== Drosophila melanogaster TTLL12 – LD38689p [Q7JVG6] ==

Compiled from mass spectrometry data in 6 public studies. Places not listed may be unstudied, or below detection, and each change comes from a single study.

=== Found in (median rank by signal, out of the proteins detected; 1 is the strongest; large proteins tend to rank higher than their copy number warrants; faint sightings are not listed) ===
S2R+ cells	rank 950 of 4200 (1 study)
prepupa	rank 2800 of 6900 (1 study)
larva	rank 2500 of 5100 (2 studies, 2300 to 2800)
testis	rank 2800 of 5700 (1 study)

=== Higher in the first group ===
dissected guts of adult male Drosophila melanogaster; P. entomophila infection (6 h) vs uninfected: 1.8× (n=5)
dissected guts of adult male Drosophila melanogaster; P. entomophila infection (16 h) vs uninfected: 2.1× (n=5)
dissected guts of adult female Drosophila melanogaster; P. entomophila infection (16 h) vs uninfected: 1.8× (n=5)

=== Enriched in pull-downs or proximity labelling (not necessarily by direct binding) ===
anti-GFP pull-downs from Drosophila S2 cells vs anti-GFP pull-downs from Drosophila S2 cells expressing GFP; detour:GFP pull-down vs GFP alone: quantified only in detour:GFP (n=3)